Title: Protein content of Neisseria meningitidis cc41/44 carrier isolate alpha528 grown on chocolate agar (rows 1–382 of 1147)

This serogroup B carriage isolate of the hypervirulent ST-41/44 clonal complex came from an asymptomatic carrier and is relatively sensitive to human serum. Cells were harvested from chocolate agar and disrupted with glass beads. Debris was removed by centrifugation and filtration, and the soluble proteins were measured by label-free LC-MS/MS. Membrane-embedded proteins are therefore likely under-represented.

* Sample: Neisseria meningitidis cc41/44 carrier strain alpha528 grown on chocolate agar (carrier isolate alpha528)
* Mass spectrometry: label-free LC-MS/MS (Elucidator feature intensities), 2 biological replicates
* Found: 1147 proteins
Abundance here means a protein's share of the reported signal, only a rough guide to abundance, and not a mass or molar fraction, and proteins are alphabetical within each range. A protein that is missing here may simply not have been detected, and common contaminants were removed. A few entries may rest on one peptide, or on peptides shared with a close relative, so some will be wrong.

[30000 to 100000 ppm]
Gene name,Description
metE,5-methyltetrahydropteroyltriglutamate--homocysteine methyltransferase
rplL,Large ribosomal subunit protein bL12

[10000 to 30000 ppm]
Id,Description
AAF40802.1,glutamate--ammonia ligase
AAF41056.1,putative phosphate acetyltransferase Pta
AAF41328.1,"isocitrate dehydrogenase, NADP-dependent, monomeric type"
AAF42057.1,"glutamate dehydrogenase, NADP-specific"
ADO30555.1,phosphoglycerate kinase
ADO31110.1,zinc-binding alcohol dehydrogenase
ADO31138.1,imidazole-glycerol phosphate synthase amidotransferase component
ADO31266.1,putative polyribonucleotide nucleotidyltransferase
ADO31332.1,cold-shock domain family protein
ADO31726.1,enolase
ADO31752.1,trigger factor
ADO31935.1,peroxiredoxin 2 family protein/glutaredoxin
ADO31983.1,acetate kinase
ADO32148.1,glutamate dehydrogenase
ADO32210.1,preprotein translocase subunit SecB
ADO32354.1,ATP synthase alpha chain
atpD,ATP synthase subunit beta
cysK,Cysteine synthase
groEL,Chaperonin GroEL
hupB,DNA-binding protein HU
rpsA,Small ribosomal subunit protein bS1
tufA,Elongation factor Tu

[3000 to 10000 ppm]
Gene or accession,Protein name
AAF40975.1,"alcohol dehydrogenase, propanol-preferring"
AAF41442.1,ferredoxin--NADP reductase
AAF41583.1,IMP dehydrogenase
AAF41756.1,glucose-6-phosphate 1-dehydrogenase
AAF41800.1,"phosphoribosylaminoimidazole carboxylase, catalytic subunit"
AAF41816.1,transketolase
AAF41991.1,N utilization substance protein A
AAF42412.1,putative adhesin complex protein
acpP,Acyl carrier protein
ADO30675.1,elongation factor G
ADO30679.1,50S ribosomal protein L4
ADO30681.1,50S ribosomal protein L2
ADO30705.1,50S ribosomal protein L17
ADO30746.1,glyceraldehyde 3-phosphate dehydrogenase
ADO30753.1,oligopeptidase A
ADO30760.1,3-oxoacyl-[acyl-carrier-protein] synthase II
ADO30865.1,putative branched-chain amino acid aminotransferase
ADO30907.1,outer membrane protein class 4
ADO30987.1,aspartyl-tRNA synthetase
ADO31051.1,alcohol dehydrogenase
ADO31058.1,chaperone protein DnaK
ADO31176.1,putative malate oxidoreductase
ADO31297.1,peptidyl-prolyl cis-trans isomerase
ADO31549.1,hypothetical protein NMBB_1207
ADO31781.1,dihydrolipoamide dehydrogenase (E3 component of pyruvate and 2-oxoglutarate dehydrogenase complexes)
ADO31922.1,"succinyl-CoA synthetase, alpha subunit"
ADO31923.1,putative succinyl-CoA synthetase beta subunit
ADO32026.1,aconitate hydratase
ADO32043.1,hypothetical protein NMBB_1820
ADO32274.1,carbamoyl phosphate synthase large subunit
ADO32279.1,"acetyl-CoA carboxylase, biotin carboxyl carrier protein"
ADO32336.1,putative 3-oxoacyl-[acyl-carrier protein] reductase
ADO32499.1,aspartate-semialdehyde dehydrogenase
ADO32519.1,30S ribosomal protein S2
ADO32555.1,electron transfer flavoprotein beta-subunit
ADO32559.1,glyceraldehyde 3-phosphate dehydrogenase C
dapD,"2,3,4,5-tetrahydropyridine-2,6-dicarboxylate N-succinyltransferase"
efp,Elongation factor P
eno,Enolase
fbpA,Major ferric iron-binding protein
fhs,Formate--tetrahydrofolate ligase
groES,Co-chaperonin GroES
ilvC,Ketol-acid reductoisomerase (NADP(+))
rplA,Large ribosomal subunit protein uL1
rplC,Large ribosomal subunit protein uL3
rplO,Large ribosomal subunit protein uL15
rplP,Large ribosomal subunit protein uL16
rplT,Large ribosomal subunit protein bL20
rplU,Large ribosomal subunit protein bL21
rplX,Large ribosomal subunit protein uL24
rplY,Large ribosomal subunit protein bL25
rpsG,Small ribosomal subunit protein uS7
rpsI,Small ribosomal subunit protein uS9
rpsP,Small ribosomal subunit protein bS16
rpsU,Small ribosomal subunit protein bS21

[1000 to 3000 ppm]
Gene or accession,Description
AAF40672.1,catalase
AAF40788.1,putative cell-binding factor
AAF40869.1,methylcitrate synthase/citrate synthase 2
AAF41356.1,"succinate dehydrogenase, flavoprotein subunit"
AAF41363.1,"2-oxoglutarate dehydrogenase, E3 component, lipoamide dehydrogenase"
AAF41455.1,conserved hypothetical protein
AAF41757.1,phosphogluconate dehydratase
AAF42134.1,conserved hypothetical protein
AAF42173.1,putative GTP-binding protein
ADO30547.1,glutamyl-tRNA synthetase
ADO30647.1,putative periplasmic protein
ADO30669.1,DNA-directed RNA polymerase beta chain
ADO30680.1,50S ribosomal protein L23
ADO30693.1,50S ribosomal protein L6
ADO30742.1,dihydrodipicolinate reductase
ADO30913.1,putative maltose phosphorylase
ADO30983.1,putative spermidine/putrescine transport system substrate-binding protein
ADO31045.1,aspartate aminotransferase
ADO31101.1,DNA-binding response regulator
ADO31307.1,delta-aminolevulinic acid dehydratase
ADO31311.1,putative NAD(P)H-flavin oxidoreductase
ADO31322.1,adenylate kinase
ADO31326.1,putative ADP-L-glycero-D-mannoheptose epimerase
ADO31412.1,putative isocitrate dehydrogenase
ADO31449.1,hypothetical protein NMB1468
ADO31758.1,50S ribosomal protein L9
ADO31761.1,30S ribosomal protein S6
ADO31762.1,thioredoxin reductase
ADO31777.1,prolyl-tRNA synthetase
ADO31778.1,pyruvate dehydrogenase E1 component
ADO31803.1,thioredoxin I
ADO31819.1,scaffold protein
ADO31831.1,2-keto-4-hydroxyglutarate aldolase
ADO31852.1,putative aminopeptidase
ADO31926.1,"2-oxoglutarate dehydrogenase, E2 component, dihydrolipoamide succinyltransferase"
ADO31953.1,putative dihydrodipicolinate synthase
ADO31968.1,hypothetical protein NMBB_1724
ADO31976.1,ribose 5-phosphate isomerase A
ADO32010.1,hypothetical protein NMBB_1781
ADO32029.1,conserved hypothetical protein
ADO32061.1,"amino acid ABC transporter, periplasmic amino acid-binding protein"
ADO32165.1,conserved hypothetical protein
ADO32266.1,putative marR-family transcriptional regulator
ADO32270.1,carbamoyl phosphate synthase small subunit
ADO32283.1,"putative glutamate-1-semialdehyde 2,1- aminomutase"
ADO32353.1,ATP synthase gamma chain
ADO32355.1,ATP synthase delta chain
ADO32363.1,outer membrane lipoprotein
ADO32425.1,bifunctional ornithine acetyltransferase/N- acetylglutamate synthase protein
ADO32457.1,"porin, major outer membrane protein P.I"
ADO32472.1,"ubiquinol--cytochrome c reductase, iron-sulfur subunit"
ADO32520.1,elongation factor TS
ADO32554.1,electron transfer flavoprotein alpha-subunit
atpF,ATP synthase subunit b
dapA,4-hydroxy-tetrahydrodipicolinate synthase
fabI,Enoyl-[acyl-carrier-protein] reductase [NADH] FabI
fkpA,Probable FKBP-type peptidyl-prolyl cis-trans isomerase FkpA
ftsZ,Cell division protein FtsZ
gloA,Lactoylglutathione lyase
glyA,Serine hydroxymethyltransferase
ihfA,Integration host factor subunit alpha
ileS,Isoleucine--tRNA ligase
lysS,Lysine--tRNA ligase
NMB1088,UPF0339 protein NMB1088
NMB2021,Probable Fe(2+)-trafficking protein
nusG,Transcription termination/antitermination protein NusG
pgk,Phosphoglycerate kinase
pilE,Fimbrial protein
purH,Bifunctional purine biosynthesis protein PurH
rplE,Large ribosomal subunit protein uL5
rplJ,Large ribosomal subunit protein uL10
rplK,Large ribosomal subunit protein uL11
rplM,Large ribosomal subunit protein uL13
rplR,Large ribosomal subunit protein uL18
rplS,Large ribosomal subunit protein bL19
rpoA,DNA-directed RNA polymerase subunit alpha
rpoC,DNA-directed RNA polymerase subunit beta'
rpsE,Small ribosomal subunit protein uS5
rpsJ,Small ribosomal subunit protein uS10
rpsM,Small ribosomal subunit protein uS13
rpsN,Small ribosomal subunit protein uS14
rpsO,Small ribosomal subunit protein uS15

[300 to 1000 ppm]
Gene or accession,Description
AAF40522.1,conserved hypothetical protein
AAF40735.1,peptidyl-prolyl cis-trans isomerase
AAF40951.1,hypothetical protein NMB0519
AAF41200.1,"amino acid ABC transporter, periplasmic amino acid-binding protein"
AAF41429.1,conserved hypothetical protein
AAF41451.1,class 5 outer membrane protein
AAF41789.1,putative aminopeptidase
AAF42018.1,iron-starvation protein PigA
AAF42178.1,"transcriptional regulator, MarR family"
AAF42232.1,"DNA polymerase III, beta subunit"
AAF42297.1,aldehyde dehydrogenase A
AAF42322.1,nitrogen regulatory protein P-II
ADO30549.1,putative oxidoreductase
ADO30593.1,twitching motility protein PilT
ADO30637.1,putative protein export protein
ADO30725.1,ribosome recycling factor
ADO30862.1,glucose-6-phosphate isomerase 2
ADO30870.1,tspA protein
ADO30872.1,conserved hypothetical protein
ADO30906.1,cys regulon transcriptional activator
ADO30914.1,beta-phosphoglucomutase
ADO30951.1,putative carboxyphosphonoenolpyruvate phosphonomutase
ADO30999.1,conserved hypothetical protein
ADO31055.1,thiol:disulfide interchange protein DsbC
ADO31124.1,putative phosphoenolpyruvate synthase
ADO31190.1,putative RNA polymerase antitermination factor
ADO31191.1,"putative 6,7-dimethyl-8-ribityllumazine synthase"
ADO31229.1,putative threonyl-tRNA synthetase
ADO31258.1,host factor-I
ADO31376.1,putative superoxide dismutase
ADO31385.1,N-succinyldiaminopimelate aminotransferase
ADO31431.1,putative lipoprotein
ADO31459.1,transketolase
ADO31600.1,hypothetical protein NMBB_1264
ADO31629.1,putative bacterioferritin A
ADO31641.1,homoserine dehydrogenase
ADO31651.1,putative peptidyl-prolyl cis-trans isomerase
ADO31770.1,carboxy-terminal protease
ADO31779.1,dihydrolipoamide acetyltransferase component of pyruvate dehydrogenase complex
ADO31825.1,glucose-6-phosphate isomerase
ADO31829.1,glucose 6-phosphate 1-dehydrogenase
ADO31841.1,aminopeptidase N
ADO31853.1,"porin, class I outer membrane protein"
ADO31897.1,putative bifunctional purine biosynthesis protein
ADO31927.1,alpha-ketoglutarate decarboxylase
ADO31928.1,type II citrate synthase
ADO31930.1,putative succinate dehydrogenase iron-sulfur protein
ADO31934.1,"putative 2-oxoglutarate dehydrogenase, E3 component, lipoamide dehydrogenase"
ADO31966.1,"aspartokinase, alpha and beta subunits"
ADO31971.1,nicotinic acid phosphoribosyltransferase
ADO31987.1,FKBP-type peptidyl-prolyl cis-trans isomerase SlyD
ADO32013.1,glutaminyl-tRNA synthetase
ADO32038.1,3-hydroxyacid dehydrogenase
ADO32062.1,fumarate hydratase
ADO32118.1,glycine dehydrogenase
ADO32119.1,cytochrome c5
ADO32120.1,aromatic amino acid aminotransferase
ADO32123.1,hypothetical protein NMB1681
ADO32162.1,"cytochrome c oxidase, subunit II"
ADO32223.1,cytochrome c4
ADO32226.1,pilM protein
ADO32227.1,pilN protein
ADO32228.1,pilO protein
ADO32229.1,pilP protein
ADO32288.1,fructose-bisphosphate aldolase
ADO32316.1,"putative DNA polymerase III, beta subunit"
ADO32326.1,conserved hypothetical protein
ADO32357.1,"ATP synthase F0, C subunit"
ADO32361.1,ParB family protein
ADO32371.1,stringent starvation protein A
ADO32378.1,hypothetical protein NMB1960
ADO32381.1,conserved hypothetical protein
ADO32400.1,S-ribosylhomocysteinase
ADO32403.1,ISNme1 transposase
ADO32421.1,Hsp33-like chaperonin
ADO32441.1,hypothetical protein NMBB_2319
ADO32509.1,phosphoheptose isomerase
ADO32513.1,hypothetical protein NMB2094
ADO32551.1,phosphoribosylamine--glycine ligase
alaS,Alanine--tRNA ligase
argF,Ornithine carbamoyltransferase
argG,Argininosuccinate synthase
bfrB,Bacterioferritin B
clpB,Chaperone protein ClpB
def,Peptide deformylase
dsbD,Thiol:disulfide interchange protein DsbD
erpA,Putative iron-sulfur cluster insertion protein ErpA
ftsK1,DNA translocase FtsK 1
fur,Ferric uptake regulation protein
gcvT,Aminomethyltransferase
gpmA,"2,3-bisphosphoglycerate-dependent phosphoglycerate mutase"
greA,Transcription elongation factor GreA
grpE,Protein GrpE
gshB,Glutathione synthetase
hemL,"Glutamate-1-semialdehyde 2,1-aminomutase"
hisB,Imidazoleglycerol-phosphate dehydratase
hisD,Histidinol dehydrogenase
hisG,ATP phosphoribosyltransferase
hisZ,ATP phosphoribosyltransferase regulatory subunit
leuD,3-isopropylmalate dehydratase small subunit
leuS,Leucine--tRNA ligase
metF,"5,10-methylenetetrahydrofolate reductase"
minE,Cell division topological specificity factor
murA,UDP-N-acetylglucosamine 1-carboxyvinyltransferase
NMB0035,Efem/EfeO family lipoprotein NMB0035
NMB1437,Uncharacterized protein NMB1437
NMB1533,Outer membrane protein H.8
NMB1653,UPF0237 protein NMB1653
panB,3-methyl-2-oxobutanoate hydroxymethyltransferase
pgl,6-phosphogluconolactonase
pilQ,Type IV pilus biogenesis and competence protein PilQ
porA,Major outer membrane protein P.IA
ppsA,Phosphoenolpyruvate synthase
prfB,Peptide chain release factor 2
pyrE,Orotate phosphoribosyltransferase
ribH,"6,7-dimethyl-8-ribityllumazine synthase"
rplV,Large ribosomal subunit protein uL22
rpmA,Large ribosomal subunit protein bL27
rpmB,Large ribosomal subunit protein bL28
rpmC,Large ribosomal subunit protein uL29
rpmE,Large ribosomal subunit protein bL31
rpoZ,DNA-directed RNA polymerase subunit omega
rpsD,Small ribosomal subunit protein uS4
rpsH,Small ribosomal subunit protein uS8
rpsQ,Small ribosomal subunit protein uS17
rpsR,Small ribosomal subunit protein bS18
rpsS,Small ribosomal subunit protein uS19
rpsT,Small ribosomal subunit protein bS20
ssb,Single-stranded DNA-binding protein
tsf,Elongation factor Ts

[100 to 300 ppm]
Id,Protein name
AAF40525.1,DnaK suppressor protein
AAF40699.1,"NADH dehydrogenase I, E subunit"
AAF40843.1,conserved hypothetical protein
AAF41125.1,"DNA polymerase III, delta subunit"
AAF41196.1,conserved hypothetical protein
AAF41250.1,pmbA protein
AAF41893.1,RNA polymerase sigma factor RpoD
AAF41947.1,"spermidine/putrescine ABC transporter, periplasmic spermidine/putrescine-binding protein"
AAF41961.1,trans-sulfuration enzyme family protein
accA1,Acetyl-coenzyme A carboxylase carboxyl transferase subunit alpha
ADO30597.1,DnaK suppressor protein
ADO30719.1,putative outer membrane protein OmpH
ADO30777.1,hypothetical protein NMBB_0263
ADO30833.1,putative thiol:disulfide interchange protein
ADO30835.1,putative DNA transport competence protein
ADO30848.1,7-cyano-7-deazaguanine reductase
ADO30956.1,putative AcnD-accessory protein PrpF
ADO31000.1,hypothetical protein NMBB_0532
ADO31010.1,hemagglutinin/hemolysin-related protein
ADO31109.1,phosphoribosyl-ATP cyclohydrolase
ADO31112.1,conserved hypothetical protein
ADO31157.1,hypothetical protein NMBB_0722
ADO31167.1,putative ribonuclease
ADO31203.1,hypothetical protein NMBB_0780
ADO31208.1,IgA1 protease
ADO31219.1,hypothetical protein NMBB_0800
ADO31247.1,
ADO31260.1,bacterioferritin comigratory protein
ADO31281.1,putative uracil phosphoribosyltransferase
ADO31282.1,hypothetical protein NMBB_0876
ADO31287.1,putative uroporphyrinogen decarboxylase
ADO31319.1,ATP phosphoribosyltransferase regulatory subunit
ADO31320.1,putative adenylosuccinate synthetase
ADO31363.1,putative pantoate--beta-alanine ligase
ADO31443.1,"glutamate dehydrogenase, NAD-specific"
ADO31477.1,"phage major capsid protein GpN, P2 family"
ADO31540.1,conserved hypothetical protein
ADO31547.1,conserved hypothetical protein
ADO31552.1,hypothetical protein NMBB_1212
ADO31601.1,hypothetical protein NMBB_1265
ADO31611.1,putative dihydroxy-acid dehydratase
ADO31621.1,GTP-binding protein TypA
ADO31653.1,putative ABC-transporter ATP-binding protein
ADO31709.1,putative mercury transport periplasmic protein
ADO31724.1,2-dehydro-deoxyphosphooctonate aldolase
ADO31793.1,Glu-tRNA(Gln) amidotransferase subunit A
ADO31795.1,aspartyl/glutamyl-tRNA amidotransferase subunit B
ADO31820.1,HesB/YadR/YfhF family protein
ADO32012.1,glutathione synthetase
ADO32018.1,conserved hypothetical protein
ADO32023.1,aminopeptidase A
ADO32058.1,O-succinylhomoserine sulfhydrolase
ADO32111.1,iron-starvation protein PigA
ADO32126.1,seryl-tRNA synthetase
ADO32132.1,putative phosphoglucomutase/phosphomannomutase
ADO32172.1,glutaredoxin
ADO32230.1,pilQ protein
ADO32262.1,putative formate--tetrahydrofolate ligase
ADO32280.1,"acetyl-CoA carboxylase, biotin carboxylase"
ADO32302.1,putative protein-L-isoaspartate O- methyltransferase
ADO32351.1,ATP synthase epsilon chain
ADO32369.1,hypothetical protein NMBB_2232
ADO32503.1,cysteinyl-tRNA synthetase
aroC,Chorismate synthase
bfrA,Bacterial ferritin
carA,Carbamoyl phosphate synthase small chain
clpX,ATP-dependent Clp protease ATP-binding subunit ClpX
dnaK,Chaperone protein DnaK
gatC,Glutamyl-tRNA(Gln) amidotransferase subunit C
hemC,Porphobilinogen deaminase
htpX,Protease HtpX homolog
infA,Translation initiation factor IF-1
infC,Translation initiation factor IF-3
kdsA,2-dehydro-3-deoxyphosphooctonate aldolase
lbpA,Lactoferrin-binding protein A
leuB,3-isopropylmalate dehydrogenase
NMB1218,UPF0250 protein NMB1218
NMB1648,Probable transcriptional regulatory protein NMB1648
NMB1652,UPF0210 protein NMB1652
pdxJ,Pyridoxine 5'-phosphate synthase
pgm,Phosphoglucomutase
ppa,Inorganic pyrophosphatase
prmA,Ribosomal protein L11 methyltransferase
pyrC,Dihydroorotase
recA,Protein RecA
rplN,Large ribosomal subunit protein uL14
rpmD,Large ribosomal subunit protein uL30
rpsC,Small ribosomal subunit protein uS3
rpsK,Small ribosomal subunit protein uS11
rpsL,Small ribosomal subunit protein uS12
sodC,Superoxide dismutase [Cu-Zn]

Ribosomal protein bL12 is the most intense protein, ahead of MetE, trigger factor and phosphate acetyltransferase. Much of the remainder is core metabolism: glutamate dehydrogenases, glutamine synthetase, TCA-cycle enzymes such as NADP-isocitrate dehydrogenase and succinyl-CoA synthetase, and glycolytic enzymes.